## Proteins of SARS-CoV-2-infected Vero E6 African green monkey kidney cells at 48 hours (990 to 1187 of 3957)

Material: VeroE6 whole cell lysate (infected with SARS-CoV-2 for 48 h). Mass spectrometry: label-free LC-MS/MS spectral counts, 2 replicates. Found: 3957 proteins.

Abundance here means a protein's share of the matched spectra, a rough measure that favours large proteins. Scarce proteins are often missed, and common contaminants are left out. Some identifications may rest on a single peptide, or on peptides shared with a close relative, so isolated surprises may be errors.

rank,id,description,matched species,amount (%),found in
990,XP_008005472.1,PREDICTED LOW QUALITY PROTEIN histone deacetylase 2,Chlorocebus sabaeus,0.019,2/2
991,XP_007979472.1,PREDICTED protein transport protein Sec61 subunit gamma,Chlorocebus sabaeus,0.019,2/2
992,XP_008006642.1,PREDICTED integrin-linked protein kinase isoform X1,Chlorocebus sabaeus,0.019,2/2
993,XP_007960168.1,PREDICTED dihydropyrimidinase-related protein 2 isoform X1,Chlorocebus sabaeus,0.019,2/2
994,XP_008004941.1,PREDICTED LOW QUALITY PROTEIN midasin,Chlorocebus sabaeus,0.019,2/2
995,XP_007966618.1,PREDICTED prostaglandin reductase 1 isoform X1,Chlorocebus sabaeus,0.019,2/2
996,XP_008015412.1,PREDICTED tight junction protein ZO-1 isoform X1,Chlorocebus sabaeus,0.019,2/2
997,XP_008016541.1,PREDICTED tyrosine-protein kinase BAZ1B isoform X1,Chlorocebus sabaeus,0.019,2/2
998,XP_007978570.1,PREDICTED ephrin type-A receptor 2 isoform X1,Chlorocebus sabaeus,0.019,2/2
999,XP_007995961.1,PREDICTED electron transfer flavoprotein subunit beta,Chlorocebus sabaeus,0.019,2/2
1000,XP_007981377.1,"PREDICTED acylglycerol kinase, mitochondrial",Chlorocebus sabaeus,0.019,2/2
1001,XP_007980692.1,PREDICTED pseudouridylate synthase 7 homolog isoform X1,Chlorocebus sabaeus,0.019,2/2
1002,XP_007961888.1,PREDICTED LOW QUALITY PROTEIN SCAN domain-containing protein 1,Chlorocebus sabaeus,0.019,2/2
1003,XP_008002496.1,PREDICTED small nuclear ribonucleoprotein F,Chlorocebus sabaeus,0.019,2/2
1004,XP_007986467.1,PREDICTED pyrroline-5-carboxylate reductase 2 isoform X1,Chlorocebus sabaeus,0.019,2/2
1005,XP_007978503.1,PREDICTED protein RCC2,Chlorocebus sabaeus,0.019,2/2
1006,XP_007967789.1,PREDICTED ubiquilin-1 isoform X1,Chlorocebus sabaeus,0.019,2/2
1007,XP_008002305.1,PREDICTED protein phosphatase 1 regulatory subunit 12A isoform X1,Chlorocebus sabaeus,0.019,2/2
1008,XP_008000541.1,PREDICTED catalase,Chlorocebus sabaeus,0.019,2/2
1009,XP_007985606.1,"PREDICTED SRA stem-loop-interacting RNA-binding protein, mitochondrial",Chlorocebus sabaeus,0.019,2/2
1010,XP_007967222.1,PREDICTED cytoplasmic aconitate hydratase,Chlorocebus sabaeus,0.019,2/2
1011,XP_008011479.1,PREDICTED ethanolamine-phosphate cytidylyltransferase isoform X1,Chlorocebus sabaeus,0.019,2/2
1012,XP_007992779.1,PREDICTED cold-inducible RNA-binding protein isoform X1,Chlorocebus sabaeus,0.019,2/2
1013,XP_007979810.1,PREDICTED septin-7 isoform X1,Chlorocebus sabaeus,0.019,2/2
1014,XP_007989626.1,PREDICTED probable ubiquitin carboxyl-terminal hydrolase FAF-X isoform X1,Chlorocebus sabaeus,0.019,2/2
1015,XP_007996651.1,PREDICTED transcription intermediary factor 1-beta isoform X2,Chlorocebus sabaeus,0.018,1/2
1016,XP_007968039.1,"PREDICTED 6-phosphofructokinase, liver type",Chlorocebus sabaeus,0.018,2/2
1017,XP_007963746.1,PREDICTED dnaJ homolog subfamily C member 10 isoform X1,Chlorocebus sabaeus,0.018,2/2
1018,XP_007998846.1,"PREDICTED 39S ribosomal protein L15, mitochondrial",Chlorocebus sabaeus,0.018,2/2
1019,XP_007978514.1,"PREDICTED succinate dehydrogenase [ubiquinone] iron-sulfur subunit, mitochondrial",Chlorocebus sabaeus,0.018,2/2
1020,XP_008008016.1,PREDICTED pre-rRNA-processing protein TSR1 homolog,Chlorocebus sabaeus,0.018,2/2
1021,XP_007985305.1,PREDICTED enhancer of rudimentary homolog,Chlorocebus sabaeus,0.018,2/2
1022,XP_007995033.1,PREDICTED flavin reductase (NADPH) isoform X1,Chlorocebus sabaeus,0.018,2/2
1023,XP_007967982.1,PREDICTED constitutive coactivator of PPAR-gamma-like protein 1 isoform X1,Chlorocebus sabaeus,0.018,2/2
1024,XP_008001273.1,PREDICTED probable ATP-dependent RNA helicase DDX23,Chlorocebus sabaeus,0.018,2/2
1025,XP_007974903.1,PREDICTED hepatoma-derived growth factor isoform X1,Chlorocebus sabaeus,0.018,2/2
1026,XP_007973125.1,PREDICTED phosphatidylinositol 4-kinase alpha,Chlorocebus sabaeus,0.018,2/2
1027,XP_008012104.1,PREDICTED protein ERGIC-53 isoform X1,Chlorocebus sabaeus,0.018,2/2
1028,XP_007980706.1,PREDICTED synaptophysin-like protein 1,Chlorocebus sabaeus,0.018,2/2
1029,XP_007989973.1,PREDICTED E3 ubiquitin-protein ligase HUWE1 isoform X1,Chlorocebus sabaeus,0.018,2/2
1030,XP_007996717.1,"PREDICTED protein arginine N-methyltransferase 1, partial",Chlorocebus sabaeus,0.018,2/2
1031,XP_007990484.1,PREDICTED heterogeneous nuclear ribonucleoprotein H2,Chlorocebus sabaeus,0.018,2/2
1032,XP_007967802.1,PREDICTED UPF0553 protein C9orf64 homolog,Chlorocebus sabaeus,0.018,2/2
1033,XP_008003317.1,PREDICTED transmembrane emp24 domain-containing protein 2,Chlorocebus sabaeus,0.018,2/2
1034,XP_007959168.1,PREDICTED cullin-4A isoform X1,Chlorocebus sabaeus,0.018,2/2
1035,XP_008005912.1,PREDICTED superoxide dismutase,Chlorocebus sabaeus,0.018,2/2
1036,XP_007973333.1,PREDICTED LOW QUALITY PROTEIN glutathione S-transferase theta-2B-like,Chlorocebus sabaeus,0.018,2/2
1037,XP_007997285.1,PREDICTED COP9 signalosome complex subunit 4 isoform X1,Chlorocebus sabaeus,0.018,2/2
1038,XP_008010976.1,PREDICTED guanine nucleotide-binding protein G(s) subunit alpha isoforms XLas isoform X1,Chlorocebus sabaeus,0.018,2/2
1039,XP_007989484.1,PREDICTED peroxiredoxin-4 isoform X1,Chlorocebus sabaeus,0.018,2/2
1040,XP_007970512.1,PREDICTED CD2-associated protein isoform X1,Chlorocebus sabaeus,0.018,2/2
1041,XP_008010801.1,PREDICTED tubulin gamma-2 chain isoform X1,Chlorocebus sabaeus,0.018,2/2
1042,XP_007961413.1,PREDICTED hexokinase-1 isoform X3,Chlorocebus sabaeus,0.018,2/2
1043,XP_007991356.1,PREDICTED glucose-6-phosphate 1-dehydrogenase isoform X1,Chlorocebus sabaeus,0.018,1/2
1044,XP_007960296.1,PREDICTED serine\threonine-protein phosphatase 2A catalytic subunit beta isoform,Chlorocebus sabaeus,0.018,2/2
1045,XP_007963667.1,PREDICTED titin isoform X1,Chlorocebus sabaeus,0.018,2/2
1046,XP_008014290.1,PREDICTED acidic leucine-rich nuclear phosphoprotein 32 family member A,Chlorocebus sabaeus,0.018,2/2
1047,XP_007964162.1,"PREDICTED NADH-ubiquinone oxidoreductase 75 kDa subunit, mitochondrial isoform X1",Chlorocebus sabaeus,0.018,2/2
1048,XP_008004460.1,PREDICTED 60S ribosomal protein L35,Chlorocebus sabaeus,0.018,2/2
1049,XP_007991311.1,PREDICTED host cell factor 1 isoform X1,Chlorocebus sabaeus,0.018,2/2
1050,XP_007993299.1,PREDICTED 4F2 cell-surface antigen heavy chain isoform X1,Chlorocebus sabaeus,0.018,2/2
1051,XP_007981016.1,PREDICTED RNA-binding protein 28,Chlorocebus sabaeus,0.018,2/2
1052,XP_008003759.1,PREDICTED 14 kDa phosphohistidine phosphatase isoform X1,Chlorocebus sabaeus,0.018,2/2
1053,XP_007980707.1,PREDICTED nicotinamide phosphoribosyltransferase,Chlorocebus sabaeus,0.018,2/2
1054,XP_008012898.1,"PREDICTED histidine--tRNA ligase, cytoplasmic",Chlorocebus sabaeus,0.018,2/2
1055,XP_007991649.1,PREDICTED epidermal growth factor receptor kinase substrate 8-like protein 2 isoform X2,Chlorocebus sabaeus,0.018,2/2
1056,XP_008007928.1,PREDICTED serine\threonine-protein kinase PAK 2,Chlorocebus sabaeus,0.018,2/2
1057,XP_007973967.1,PREDICTED mitochondrial import receptor subunit TOM22 homolog,Chlorocebus sabaeus,0.018,2/2
1058,XP_008010322.1,PREDICTED pre-rRNA processing protein FTSJ3,Chlorocebus sabaeus,0.018,2/2
1059,XP_008005816.1,PREDICTED 60S ribosomal protein L27a,Chlorocebus sabaeus,0.018,2/2
1060,XP_007986090.1,PREDICTED tectonin beta-propeller repeat-containing protein 2 isoform X1,Chlorocebus sabaeus,0.018,2/2
1061,XP_008008964.1,PREDICTED vitronectin,Chlorocebus sabaeus,0.018,2/2
1062,XP_008017731.1,PREDICTED plastin-3-like,Chlorocebus sabaeus,0.018,2/2
1063,XP_008009532.1,"PREDICTED 28S ribosomal protein S23, mitochondrial",Chlorocebus sabaeus,0.018,2/2
1064,XP_008001705.1,PREDICTED coatomer subunit zeta-1,Chlorocebus sabaeus,0.018,2/2
1065,XP_007988979.1,PREDICTED protein arginine N-methyltransferase 5 isoform X1,Chlorocebus sabaeus,0.018,2/2
1066,XP_007981723.1,PREDICTED GTP-binding protein Rheb isoform X1,Chlorocebus sabaeus,0.018,2/2
1067,XP_008012186.1,PREDICTED thioredoxin-like protein 1 isoform X1,Chlorocebus sabaeus,0.017,2/2
1068,XP_007997808.1,PREDICTED calcium\calmodulin-dependent protein kinase type II subunit delta isoform X1,Chlorocebus sabaeus,0.017,2/2
1069,XP_008014356.1,PREDICTED 60S ribosomal protein L4,Chlorocebus sabaeus,0.017,1/2
1070,XP_007973250.1,PREDICTED FCH domain only protein 2,Chlorocebus sabaeus,0.017,2/2
1071,XP_008017267.1,"PREDICTED glycogen phosphorylase, brain form isoform X2",Chlorocebus sabaeus,0.017,1/2
1072,XP_007993452.1,"PREDICTED histone-arginine methyltransferase CARM1, partial",Chlorocebus sabaeus,0.017,2/2
1073,XP_007995795.1,PREDICTED bifunctional polynucleotide phosphatase\kinase,Chlorocebus sabaeus,0.017,2/2
1074,XP_008018910.1,PREDICTED microtubule-associated protein RP\EB family member 1 isoform X1,Chlorocebus sabaeus,0.017,2/2
1075,XP_008008213.1,PREDICTED nuclear pore complex protein Nup88 isoform X1,Chlorocebus sabaeus,0.017,2/2
1076,XP_008011184.1,PREDICTED vesicle-associated membrane protein-associated protein B\C isoform X1,Chlorocebus sabaeus,0.017,2/2
1077,XP_007967501.1,PREDICTED ran-binding protein 6 isoform X1,Chlorocebus sabaeus,0.017,2/2
1078,YP_009725301.1,3C-like proteinase,Severe acute respiratory syndrome coronavirus 2,0.017,2/2
1079,XP_007981699.1,PREDICTED ATP-binding cassette sub-family F member 2,Chlorocebus sabaeus,0.017,2/2
1080,XP_007995453.1,PREDICTED oxysterol-binding protein 1,Chlorocebus sabaeus,0.017,2/2
1081,XP_007998966.1,PREDICTED ribosome biogenesis regulatory protein homolog,Chlorocebus sabaeus,0.017,2/2
1082,XP_008017398.1,"PREDICTED 28S ribosomal protein S26, mitochondrial",Chlorocebus sabaeus,0.017,2/2
1083,XP_007991688.1,PREDICTED casein kinase II subunit alpha' isoform X1,Chlorocebus sabaeus,0.017,2/2
1084,XP_007997252.1,PREDICTED protein transport protein Sec31A isoform X1,Chlorocebus sabaeus,0.017,2/2
1085,XP_008004725.1,PREDICTED LOW QUALITY PROTEIN alpha-parvin,Chlorocebus sabaeus,0.017,2/2
1086,XP_008005920.1,"PREDICTED acetyl-CoA acetyltransferase, cytosolic",Chlorocebus sabaeus,0.017,2/2
1087,XP_007959606.1,PREDICTED LOW QUALITY PROTEIN nuclear pore complex protein Nup155,Chlorocebus sabaeus,0.017,2/2
1088,XP_007960162.1,PREDICTED serine\threonine-protein phosphatase 2A 55 kDa regulatory subunit B alpha isoform,Chlorocebus sabaeus,0.017,2/2
1089,XP_007963169.1,PREDICTED pre-mRNA-processing factor 40 homolog A isoform X2,Chlorocebus sabaeus,0.017,2/2
1090,XP_007993298.1,PREDICTED mitochondrial import inner membrane translocase subunit TIM44,Chlorocebus sabaeus,0.017,2/2
1091,XP_008012430.1,PREDICTED synphilin-1 isoform X1,Chlorocebus sabaeus,0.017,2/2
1092,XP_007980256.1,PREDICTED replication protein A 14 kDa subunit,Chlorocebus sabaeus,0.017,2/2
1093,XP_007993828.1,PREDICTED AP-1 complex subunit mu-1 isoform X1,Chlorocebus sabaeus,0.017,2/2
1094,XP_007992667.1,"PREDICTED LOW QUALITY PROTEIN pyruvate dehydrogenase phosphatase regulatory subunit, mitochondrial",Chlorocebus sabaeus,0.017,2/2
1095,XP_008012743.1,PREDICTED heterogeneous nuclear ribonucleoprotein A0,Chlorocebus sabaeus,0.017,2/2
1096,XP_007992944.1,PREDICTED guanine nucleotide-binding protein subunit alpha-11,Chlorocebus sabaeus,0.017,2/2
1097,XP_007959366.1,PREDICTED tRNA (cytosine(34)-C(5))-methyltransferase isoform X1,Chlorocebus sabaeus,0.017,2/2
1098,XP_008019268.1,PREDICTED coatomer subunit delta isoform X1,Chlorocebus sabaeus,0.017,2/2
1099,XP_008007941.1,PREDICTED LOW QUALITY PROTEIN glyoxalase domain-containing protein 4,Chlorocebus sabaeus,0.017,2/2
1100,XP_007964632.1,PREDICTED phenylalanine--tRNA ligase beta subunit,Chlorocebus sabaeus,0.017,2/2
1101,XP_008008737.1,PREDICTED developmentally-regulated GTP-binding protein 2,Chlorocebus sabaeus,0.017,2/2
1102,XP_008007119.1,"PREDICTED 28S ribosomal protein S22, mitochondrial isoform X1",Chlorocebus sabaeus,0.017,2/2
1103,XP_007965964.1,PREDICTED serine-threonine kinase receptor-associated protein,Chlorocebus sabaeus,0.017,2/2
1104,XP_007979034.1,PREDICTED leucine-rich repeat-containing protein 47,Chlorocebus sabaeus,0.017,2/2
1105,XP_008016561.1,PREDICTED LOW QUALITY PROTEIN long-chain-fatty-acid--CoA ligase 4-like,Chlorocebus sabaeus,0.017,2/2
1106,XP_008016325.1,"PREDICTED LETM1 and EF-hand domain-containing protein 1, mitochondrial isoform X4",Chlorocebus sabaeus,0.016,1/2
1107,XP_008001536.1,"PREDICTED keratin, type II cytoskeletal 1",Chlorocebus sabaeus,0.016,2/2
1108,XP_007972037.1,PREDICTED serpin B6 isoform X2,Chlorocebus sabaeus,0.016,2/2
1109,XP_007962839.1,PREDICTED translin isoform X1,Chlorocebus sabaeus,0.016,2/2
1110,XP_008017706.1,PREDICTED plastin-3,Chlorocebus sabaeus,0.016,2/2
1111,XP_007992876.1,PREDICTED U6 snRNA-associated Sm-like protein LSm7,Chlorocebus sabaeus,0.016,2/2
1112,XP_008010781.1,PREDICTED vacuolar protein-sorting-associated protein 25,Chlorocebus sabaeus,0.016,2/2
1113,XP_007967323.1,PREDICTED 40S ribosomal protein S6,Chlorocebus sabaeus,0.016,2/2
1114,XP_007980039.1,PREDICTED oxysterol-binding protein-related protein 3 isoform X1,Chlorocebus sabaeus,0.016,2/2
1115,XP_007960359.1,PREDICTED isocitrate dehydrogenase,Chlorocebus sabaeus,0.016,2/2
1116,XP_007978768.1,PREDICTED spermidine synthase,Chlorocebus sabaeus,0.016,2/2
1117,XP_008002587.1,PREDICTED small subunit processome component 20 homolog isoform X1,Chlorocebus sabaeus,0.016,2/2
1118,XP_007963993.1,PREDICTED putative GTP cyclohydrolase 1 type 2 NIF3L1 isoform X1,Chlorocebus sabaeus,0.016,2/2
1119,XP_007958721.1,PREDICTED paraspeckle component 1,Chlorocebus sabaeus,0.016,2/2
1120,XP_007978234.1,PREDICTED serine\arginine-rich splicing factor 10 isoform X1,Chlorocebus sabaeus,0.016,2/2
1121,XP_007982703.1,PREDICTED guanine nucleotide-binding protein-like 3,Chlorocebus sabaeus,0.016,2/2
1122,XP_007984269.1,PREDICTED calcineurin-like phosphoesterase domain-containing protein 1 isoform X1,Chlorocebus sabaeus,0.016,2/2
1123,XP_007993642.1,PREDICTED phenylalanine--tRNA ligase alpha subunit,Chlorocebus sabaeus,0.016,2/2
1124,XP_007984674.1,PREDICTED proteasome subunit alpha type-6,Chlorocebus sabaeus,0.016,2/2
1125,XP_007973102.1,PREDICTED mitogen-activated protein kinase 1,Chlorocebus sabaeus,0.016,2/2
1126,XP_007993482.1,PREDICTED ras-related protein Rab-3D,Chlorocebus sabaeus,0.016,2/2
1127,XP_007984226.1,PREDICTED protein TFG isoform X1,Chlorocebus sabaeus,0.016,2/2
1128,XP_007997109.1,PREDICTED ras GTPase-activating protein-binding protein 2 isoform X1,Chlorocebus sabaeus,0.016,2/2
1129,XP_007980754.1,PREDICTED laminin subunit beta-1,Chlorocebus sabaeus,0.016,2/2
1130,XP_007965492.1,"PREDICTED NADH dehydrogenase [ubiquinone] 1 alpha subcomplex subunit 9, mitochondrial",Chlorocebus sabaeus,0.016,2/2
1131,XP_007997705.1,PREDICTED protein transport protein Sec24B isoform X1,Chlorocebus sabaeus,0.016,2/2
1132,XP_007989004.1,PREDICTED proteasome subunit beta type-5 isoform X1,Chlorocebus sabaeus,0.016,2/2
1133,XP_008000582.1,PREDICTED N-acetyltransferase 10,Chlorocebus sabaeus,0.016,2/2
1134,XP_007959008.1,PREDICTED tripeptidyl-peptidase 2 isoform X1,Chlorocebus sabaeus,0.016,2/2
1135,XP_007981281.1,PREDICTED zinc finger CCCH-type antiviral protein 1 isoform X1,Chlorocebus sabaeus,0.016,2/2
1136,XP_007994007.1,PREDICTED ubiquitin-60S ribosomal protein L40 isoform X2,Chlorocebus sabaeus,0.016,1/2
1137,XP_008010947.1,"PREDICTED keratin, type I cytoskeletal 10 isoform X1",Chlorocebus sabaeus,0.016,2/2
1138,XP_007961752.1,PREDICTED insulin-degrading enzyme isoform X1,Chlorocebus sabaeus,0.016,2/2
1139,XP_007971296.1,"PREDICTED N(G),N(G)-dimethylarginine dimethylaminohydrolase 2 isoform X1",Chlorocebus sabaeus,0.016,2/2
1140,XP_008010230.1,PREDICTED protein kinase C alpha type isoform X1,Chlorocebus sabaeus,0.016,2/2
1141,XP_008008994.1,PREDICTED fructose-bisphosphate aldolase C isoform X1,Chlorocebus sabaeus,0.016,2/2
1142,XP_007986245.1,PREDICTED cysteine-rich protein 2 isoform X1,Chlorocebus sabaeus,0.016,2/2
1143,XP_008014930.1,"PREDICTED sulfidequinone oxidoreductase, mitochondrial",Chlorocebus sabaeus,0.016,2/2
1144,XP_007991781.1,PREDICTED NEDD8-activating enzyme E1 regulatory subunit isoform X1,Chlorocebus sabaeus,0.016,2/2
1145,XP_008010042.1,PREDICTED Na(+)\H(+) exchange regulatory cofactor NHE-RF1 isoform X1,Chlorocebus sabaeus,0.016,2/2
1146,XP_007998872.1,PREDICTED 40S ribosomal protein S20,Chlorocebus sabaeus,0.016,2/2
1147,XP_008018154.1,PREDICTED nuclear pore complex protein Nup98-Nup96 isoform X1,Chlorocebus sabaeus,0.016,2/2
1148,XP_008015851.1,PREDICTED phosphoglucomutase-2,Chlorocebus sabaeus,0.016,2/2
1149,XP_007969862.1,PREDICTED low molecular weight phosphotyrosine protein phosphatase isoform X5,Chlorocebus sabaeus,0.016,2/2
1150,XP_008003802.1,PREDICTED protein transport protein Sec16A isoform X1,Chlorocebus sabaeus,0.016,2/2
1151,XP_008016654.1,PREDICTED mitochondrial fission 1 protein isoform X1,Chlorocebus sabaeus,0.016,2/2
1152,XP_007971781.1,PREDICTED protein DEK,Chlorocebus sabaeus,0.015,2/2
1153,XP_008011073.1,PREDICTED 60S ribosomal protein L19,Chlorocebus sabaeus,0.015,2/2
1154,XP_007984652.1,PREDICTED cofilin-2 isoform X1,Chlorocebus sabaeus,0.015,2/2
1155,XP_007962230.1,PREDICTED glutathione S-transferase omega-1,Chlorocebus sabaeus,0.015,2/2
1156,XP_007997650.1,PREDICTED aminoacyl tRNA synthase complex-interacting multifunctional protein 1 isoform X1,Chlorocebus sabaeus,0.015,2/2
1157,XP_008000112.1,PREDICTED cleavage and polyadenylation specificity factor subunit 1 isoform X2,Chlorocebus sabaeus,0.015,2/2
1158,XP_007981007.1,PREDICTED ADP-ribosylation factor 5,Chlorocebus sabaeus,0.015,2/2
1159,XP_008016033.1,PREDICTED regulation of nuclear pre-mRNA domain-containing protein 1B,Chlorocebus sabaeus,0.015,2/2
1160,XP_007988457.1,PREDICTED signal peptidase complex catalytic subunit SEC11A isoform X1,Chlorocebus sabaeus,0.015,2/2
1161,XP_007983266.1,PREDICTED LOW QUALITY PROTEIN ADP-ribosylation factor-like protein 8B,Chlorocebus sabaeus,0.015,2/2
1162,XP_008018181.1,PREDICTED nuclear mitotic apparatus protein 1 isoform X1,Chlorocebus sabaeus,0.015,2/2
1163,XP_007981666.1,"PREDICTED ATP-binding cassette sub-family B member 8, mitochondrial isoform X1",Chlorocebus sabaeus,0.015,2/2
1164,XP_008004665.1,PREDICTED NADP-dependent malic enzyme isoform X1,Chlorocebus sabaeus,0.015,2/2
1165,XP_007984173.1,PREDICTED eukaryotic peptide chain release factor GTP-binding subunit ERF3A isoform X1,Chlorocebus sabaeus,0.015,2/2
1166,XP_007973091.1,"PREDICTED 28S ribosomal protein S27, mitochondrial isoform X1",Chlorocebus sabaeus,0.015,2/2
1167,XP_008002093.1,PREDICTED N-acetylglucosamine-6-sulfatase,Chlorocebus sabaeus,0.015,2/2
1168,XP_007980861.1,PREDICTED testin isoform X1,Chlorocebus sabaeus,0.015,2/2
1169,XP_007961944.1,"PREDICTED 4-hydroxy-2-oxoglutarate aldolase, mitochondrial",Chlorocebus sabaeus,0.015,2/2
1170,XP_007980165.1,PREDICTED basic leucine zipper and W2 domain-containing protein 2 isoform X1,Chlorocebus sabaeus,0.015,2/2
1171,XP_008010883.1,PREDICTED tubulin beta-1 chain isoform X1,Chlorocebus sabaeus,0.015,2/2
1172,XP_007991405.1,PREDICTED prefoldin subunit 3,Chlorocebus sabaeus,0.015,2/2
1173,XP_007993674.1,PREDICTED methylthioribose-1-phosphate isomerase isoform X1,Chlorocebus sabaeus,0.015,2/2
1174,XP_008017276.1,PREDICTED adipocyte plasma membrane-associated protein isoform X1,Chlorocebus sabaeus,0.015,1/2
1175,XP_008017277.1,PREDICTED adipocyte plasma membrane-associated protein isoform X2,Chlorocebus sabaeus,0.015,1/2
1176,XP_007991687.1,PREDICTED UPF0468 protein C16orf80 homolog,Chlorocebus sabaeus,0.015,2/2
1177,XP_008006389.1,PREDICTED 60S ribosomal protein L31,Chlorocebus sabaeus,0.015,2/2
1178,XP_007959047.1,PREDICTED sorting nexin-5 isoform X1,Chlorocebus sabaeus,0.015,2/2
1179,XP_008013422.1,PREDICTED methionine adenosyltransferase 2 subunit beta isoform X1,Chlorocebus sabaeus,0.015,2/2
1180,XP_008017413.1,PREDICTED splicing factor 3B subunit 4,Chlorocebus sabaeus,0.015,2/2
1181,XP_007993390.1,PREDICTED eukaryotic translation initiation factor 3 subunit G,Chlorocebus sabaeus,0.015,2/2
1182,XP_007970714.1,PREDICTED serine\threonine-protein phosphatase 2A 56 kDa regulatory subunit delta isoform,Chlorocebus sabaeus,0.015,2/2
1183,XP_007992796.1,PREDICTED DAZ-associated protein 1 isoform X1,Chlorocebus sabaeus,0.015,2/2
1184,XP_007991985.1,PREDICTED NAD(P)H dehydrogenase [quinone] 1,Chlorocebus sabaeus,0.015,2/2
1185,XP_007999960.1,PREDICTED gasdermin-D isoform X1,Chlorocebus sabaeus,0.015,2/2
1186,XP_008000289.1,PREDICTED nucleolar GTP-binding protein 1 isoform X1,Chlorocebus sabaeus,0.015,2/2
1187,XP_008009541.1,PREDICTED RNA-binding protein Musashi homolog 2 isoform X1,Chlorocebus sabaeus,0.015,2/2